# Polar metabolites in mouse liver extracted with a two-solution methanol and ascorbate buffer

Flash-frozen liver from C57BL/6 mice was extracted with methanol combined with an aqueous ammonium acetate and sodium ascorbate solution, to a final 80% methanol. The extracts were analysed by HILIC LC-MS on an Orbitrap. This extraction variant was tested as part of a method for preserving the redox state of metabolites such as glutathione and the nicotinamide cofactors.

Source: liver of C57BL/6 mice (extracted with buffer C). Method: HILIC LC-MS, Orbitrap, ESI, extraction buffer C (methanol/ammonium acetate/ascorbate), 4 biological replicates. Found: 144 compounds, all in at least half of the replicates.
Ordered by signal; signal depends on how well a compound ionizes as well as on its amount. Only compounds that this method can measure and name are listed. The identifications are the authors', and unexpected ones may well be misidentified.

| Rank | Name | Seen in |
| --- | --- | --- |
| 1 | Betaine | 4/4 |
| 2 | Glycerophosphocholine | 4/4 |
| 3 | Glutathione | 4/4 |
| 4 | Lactic acid | 4/4 |
| 5 | CAR 2:0 | 4/4 |
| 6 | Nicotinamide | 4/4 |
| 7 | Glutamine | 4/4 |
| 8 | Phosphocholine | 4/4 |
| 9 | Carnitine | 4/4 |
| 10 | Histidine | 4/4 |
| 11 | Taurine | 4/4 |
| 12 | Creatine | 4/4 |
| 13 | Hypoxanthine | 4/4 |
| 14 | CAR 4:0 | 4/4 |
| 15 | Proline | 4/4 |
| 16 | Glutathione disulfide | 4/4 |
| 17 | Phenylalanine | 4/4 |
| 18 | Inosine | 4/4 |
| 19 | CAR 3:0 | 4/4 |
| 20 | Malic acid | 4/4 |
| 21 | NAD+ | 4/4 |
| 22 | AMP | 4/4 |
| 23 | Alanine | 4/4 |
| 24 | Leucine | 4/4 |
| 25 | Glycerol 3-phosphate | 4/4 |
| 26 | Lysine | 4/4 |
| 27 | S-Adenosylmethionine | 4/4 |
| 28 | Uric acid | 4/4 |
| 29 | S-Adenosylhomocysteine | 4/4 |
| 30 | Glutamic acid | 4/4 |
| 31 | 2-Hydroxyglutaric acid | 4/4 |
| 32 | Xanthine | 4/4 |
| 33 | N-Acetylglutamine | 4/4 |
| 34 | Uracil | 4/4 |
| 35 | Isoleucine | 4/4 |
| 36 | Tyrosine | 4/4 |
| 37 | UMP | 4/4 |
| 38 | Succinic acid | 4/4 |
| 39 | Itaconic acid | 4/4 |
| 40 | Valine | 4/4 |
| 41 | Threonine | 4/4 |
| 42 | Methionine | 4/4 |
| 43 | Dimethylglycine | 4/4 |
| 44 | Adenine | 4/4 |
| 45 | Tryptophan | 4/4 |
| 46 | Pantothenic acid | 4/4 |
| 47 | Glucose | 4/4 |
| 48 | CAR 5:0 | 4/4 |
| 49 | Hydroxyproline or 5-Aminolevulinic acid | 4/4 |
| 50 | 3-Hydroxybutyric acid | 4/4 |
| 51 | IMP | 4/4 |
| 52 | Citrulline | 4/4 |
| 53 | Palmitic acid | 4/4 |
| 54 | Creatinine | 4/4 |
| 55 | Ornithine | 4/4 |
| 56 | UDP-N-acetylglucosamine | 4/4 |
| 57 | Pipecolic acid | 4/4 |
| 58 | UDP | 4/4 |
| 59 | ADP | 4/4 |
| 60 | UDP-hexose | 4/4 |
| 61 | Aspartic acid | 4/4 |
| 62 | N-Acetylglutamic acid | 4/4 |
| 63 | GMP | 4/4 |
| 64 | Asymmetric dimethylarginine | 4/4 |
| 65 | 2-Hydroxybutyric acid | 4/4 |
| 66 | Citric acid | 4/4 |
| 67 | Coenzyme A | 4/4 |
| 68 | Arginine | 4/4 |
| 69 | Fumaric acid | 4/4 |
| 70 | Fructose 6-phosphate or Glucose 1-phosphate | 4/4 |
| 71 | Glucose 6-phosphate | 4/4 |
| 72 | beta-Alanine | 4/4 |
| 73 | NADP+ | 4/4 |
| 74 | 2-Aminobutyric acid | 4/4 |
| 75 | Acetyl-CoA | 4/4 |
| 76 | GABA | 4/4 |
| 77 | Saccharopine | 4/4 |
| 78 | Sedoheptulose 7-phosphate | 4/4 |
| 79 | Glyceric acid | 4/4 |
| 80 | Choline | 4/4 |
| 81 | Phosphoethanolamine | 4/4 |
| 82 | NADH | 4/4 |
| 83 | Asparagine | 4/4 |
| 84 | Guanidoacetic acid | 4/4 |
| 85 | Xanthosine | 4/4 |
| 86 | Serine | 4/4 |
| 87 | 3-Ureidopropionic acid | 4/4 |
| 88 | Glycine | 4/4 |
| 89 | 2-Aminoadipic acid | 4/4 |
| 90 | Guanosine | 4/4 |
| 91 | Hypotaurine | 4/4 |
| 92 | Sarcosine | 4/4 |
| 93 | 3-Phosphoglyceric acid | 4/4 |
| 94 | Argininosuccinic acid | 4/4 |
| 95 | N-Acetylserine | 4/4 |
| 96 | Adenosine | 4/4 |
| 97 | Anserine | 4/4 |
| 98 | N2-Acetyllysine | 4/4 |
| 99 | Uridine | 4/4 |
| 100 | Urocanic acid | 4/4 |
| 101 | 2-Oxoglutaric acid | 4/4 |
| 102 | Homocitrulline | 4/4 |
| 103 | Guanine | 4/4 |
| 104 | Cystathionine | 4/4 |
| 105 | ATP | 4/4 |
| 106 | Pseudouridine | 4/4 |
| 107 | Phosphocreatine | 4/4 |
| 108 | Dihydroxyacetone phosphate | 4/4 |
| 109 | Cytidine | 4/4 |
| 110 | cis-Aconitic acid | 4/4 |
| 111 | Deoxycytidine | 4/4 |
| 112 | CMP | 4/4 |
| 113 | Kynurenine | 4/4 |
| 114 | N-Acetylornithine | 4/4 |
| 115 | 5'-Methylthioadenosine | 4/4 |
| 116 | gamma-Glutamylalanine | 4/4 |
| 117 | Erythrose 4-phosphate | 4/4 |
| 118 | Carnosine | 4/4 |
| 119 | Pyruvic acid | 4/4 |
| 120 | 6-Phosphogluconic acid | 4/4 |
| 121 | Ribose 1-phosphate | 4/4 |
| 122 | N-Formylmethionine | 4/4 |
| 123 | N-Acetylaspartic acid | 4/4 |
| 124 | 4-Aminobenzoic acid | 4/4 |
| 125 | NADPH | 4/4 |
| 126 | Methionine sulfoxide | 4/4 |
| 127 | cAMP | 4/4 |
| 128 | Orotic acid | 4/4 |
| 129 | N-Acetylphenylalanine | 3/4 |
| 130 | Phosphoenolpyruvic acid | 4/4 |
| 131 | GDP | 4/4 |
| 132 | Ribose 5-phosphate or Ribulose 5-phosphate | 4/4 |
| 133 | N-Acetylmethionine | 4/4 |
| 134 | N-Acetylcysteine | 4/4 |
| 135 | AICAR | 4/4 |
| 136 | UTP | 2/4 |
| 137 | Cystine | 3/4 |
| 138 | Biotin | 3/4 |
| 139 | dTTP | 4/4 |
| 140 | Pyridoxal | 2/4 |
| 141 | Fructose 1,6-bisphosphate | 2/4 |
| 142 | CDP | 3/4 |
| 143 | Glyceraldehyde 3-phosphate | 2/4 |
| 144 | GTP | 2/4 |

Betaine, glycerophosphocholine, glutathione, acetylcarnitine and nicotinamide are among the most intense metabolites, a typical pattern for liver. Urea cycle intermediates such as citrulline, ornithine and argininosuccinic acid are detected.